Title: Targeted metabolite and lipid panel of NIST SRM 1950 human reference plasma (rows 1–254 of 508)

NIST Standard Reference Material 1950 is a pooled human blood plasma distributed as a common benchmark for comparing metabolomics laboratories and methods. Here it was measured on separate 96-well plates of a commercial targeted kit. The kit quantifies a predefined panel of amino acids, biogenic amines, organic acids, bile acids, acylcarnitines and lipid classes by LC-MS/MS and flow-injection MS/MS. Because the panel is fixed, metabolites outside it are not represented.

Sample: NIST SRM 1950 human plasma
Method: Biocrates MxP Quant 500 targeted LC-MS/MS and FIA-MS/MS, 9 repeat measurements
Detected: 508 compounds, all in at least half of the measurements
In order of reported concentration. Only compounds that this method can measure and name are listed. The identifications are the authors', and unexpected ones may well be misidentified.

1. Lactic acid
2. CE 18:2
3. Glutamine
4. TG 18:1_34:1
5. Alanine
6. PC 34:2
7. Glycine
8. CE 18:1
9. TG 18:1_34:2
10. TG 16:0_36:3
11. CE 20:4
12. TG 18:2_34:1
13. TG 16:0_36:2
14. Proline
15. Valine
16. PC 36:2
17. FA 18:1: found in 7 of 9
18. Lysine
19. PC 34:1
20. CE 16:0
21. PC 36:4
22. TG 18:2_34:2
23. TG 16:0_34:1
24. Threonine
25. TG 16:0_34:2
26. TG 18:1_36:2
27. PC 36:3
28. Leucine
29. LPC 16:0
30. TG 18:1_36:3
31. Serine
32. Arginine
33. TG 18:1_32:1
34. PC 38:4
35. SM 16:0;O2
36. Glutamic acid
37. TG 16:0_36:4
38. Ornithine
39. Histidine
40. TG 18:1_32:0
41. Isoleucine
42. CE 16:1
43. Creatinine
44. Tyrosine
45. TG 18:2_36:2
46. Phenylalanine
47. TG 18:2_36:3
48. TG 16:1_34:1
49. Tryptophan
50. CE 18:3
51. TG 18:2_32:1
52. FA 18:2
53. TG 18:2_32:0
54. Asparagine
55. TG 16:0_32:1
56. Cysteine
57. PC 38:5
58. p-Cresol sulfate
59. PC 38:6
60. Taurine
61. TG 18:1_34:3
62. TG 18:1_36:4
63. LPC 18:0
64. TG 18:1_36:1
65. TG 16:0_34:3
66. PC 36:1
67. Betaine
68. LPC 18:2
69. PC 38:3
70. Citrulline
71. CE 20:5
72. Carnitine
73. TG 16:1_34:2
74. TG 16:1_36:2
75. TG 18:2_34:0
76. SM 24:1;O2
77. TG 16:1_36:3
78. TG 16:0_32:0
79. Methionine
80. LPC 18:1
81. CE 22:6
82. TG 18:1_32:2
83. TG 18:1_30:0
84. CE 20:3
85. TG 18:3_34:1
86. TG 18:2_36:4
87. TG 16:0_34:0
88. TG 18:2_36:1
89. TG 18:2_34:3
90. TG 16:0_32:2
91. TG 18:0_36:3
92. TG 14:0_34:1
93. TG 18:0_36:2
94. TG 14:0_36:3
95. TG 14:0_36:2
96. TG 20:4_34:1
97. SM 18:0;O2
98. PC 32:1
99. TG 18:0_34:2
100. trans-4-Hydroxyproline
101. PC O-38:5
102. PC O-36:4
103. SM 24:0;O2
104. PC 40:6
105. TG 16:1_32:1
106. TG 14:0_34:2
107. CE 18:0
108. TG 18:3_34:2
109. PC 34:3
110. TG 18:1_30:1
111. CE 14:0
112. 2-Aminobutyric acid
113. SM 16:1;O2
114. PC 36:5
115. TG 18:2_32:2
116. TG 18:2_30:0
117. TG 20:4_34:2
118. PC 32:0
119. TG 16:1_32:0
120. TG 16:1_36:4
121. PC O-38:4
122. TG 16:0_36:5
123. PC O-36:2
124. Choline
125. PC O-36:5
126. TG 18:1_33:1
127. TG 20:4_36:2
128. PC O-34:2
129. TG 18:0_36:4
130. SM 18:1;O2
131. Aspartic acid
132. TG 18:3_36:2
133. LPC 20:4
134. LPC 14:0
135. DG 18:1_18:2
136. SM 22:1;O3
137. Homocysteine
138. TG 16:1_34:0
139. TG 18:3_36:3
140. TG 18:1_36:5
141. PC 40:5
142. TG 16:0_38:5
143. PC O-34:1
144. TG 16:1_34:3
145. TG 20:4_36:3
146. TG 18:1_38:5
147. PC O-34:3
148. TG 16:0_38:4
149. TG 16:1_36:1
150. PC O-36:3
151. TG 18:2_30:1
152. Arachidonic acid
153. TG 18:0_32:1
154. TG 20:3_34:1
155. TG 14:0_36:4
156. SM 22:2;O3
157. CAR 2:0
158. TG 18:1_35:2
159. PC O-38:6
160. Cystine
161. PC O-36:1
162. TG 18:0_32:0
163. TG 18:3_32:1
164. Indoxyl sulfate
165. TG 16:0_35:2
166. TG 22:5_34:1
167. TG 18:3_32:0
168. 3-Methylhistidine
169. TG 18:2_33:1
170. DG 18:2_18:2
171. TG 16:0_38:3
172. CE 17:0
173. TMAO
174. Hypoxanthine
175. TG 20:4_32:0
176. TG 20:3_34:2
177. TG 20:4_32:1
178. TG 18:1_36:0
179. LPC 16:1
180. TG 22:6_34:1
181. TG 18:0_36:1
182. DHA
183. Prolinebetaine
184. DG 16:0_18:1
185. 1-Methylhistidine
186. TG 16:0_33:1
187. TG 18:2_36:5
188. TG 18:2_38:5
189. TG 14:0_36:1
190. CE 17:1
191. CE 20:0: found in 7 of 9
192. TG 18:2_35:1
193. TG 18:1_34:4
194. TG 16:1_32:2
195. SM 14:1;O3
196. HexCer 18:1;O2/24:1
197. TG 16:0_38:6
198. TG 16:0_35:1
199. TG 17:1_34:1
200. TG 14:0_34:0
201. TG 17:0_36:3
202. TG 22:5_34:2
203. TG 16:0_34:4
204. TG 18:1_33:0
205. Hippuric acid
206. TG 18:1_33:2
207. PC 30:0
208. TG 16:0_40:6
209. CE 15:0
210. TG 17:0_34:1
211. PC 40:4
212. DG 18:1_18:1
213. PC O-38:3
214. TG 18:2_38:4
215. TG 18:0_34:3
216. TG 14:0_34:3
217. PC O-40:5
218. TG 18:2_35:2
219. TG 18:1_38:6
220. TG 20:4_36:4
221. TG 22:6_34:2
222. TG 20:2_34:1
223. HexCer 18:1;O2/22:0
224. PC 32:2
225. TG 18:1_30:2
226. TG 16:0_32:3
227. TG 18:3_36:4
228. DHEA sulfate
229. TG 18:1_32:3
230. PC O-40:6
231. TG 18:3_34:0: found in 8 of 9
232. Hex2Cer 18:1;O2/16:0
233. TG 18:2_36:0
234. CE 22:5
235. TG 17:1_34:2
236. TG 18:1_31:0: found in 8 of 9
237. DG 16:0_18:2
238. Homoarginine
239. TG 17:0_34:2
240. PC 28:1
241. TG 16:0_38:2
242. TG 16:0_30:2
243. TG 20:4_34:0
244. LPC 20:3: found in 8 of 9
245. TG 18:3_36:1
246. PC O-32:1
247. TG 18:2_28:0
248. TG 20:5_34:1
249. TG 16:0_33:2
250. TG 20:1_34:1
251. TG 18:3_34:3
252. TG 16:0_40:7
253. TG 16:0_35:3
254. TG 20:2_34:2

Triglycerides are listed by one resolved fatty acid plus the summed composition of the other two chains, so one triglyceride molecule can contribute to several entries.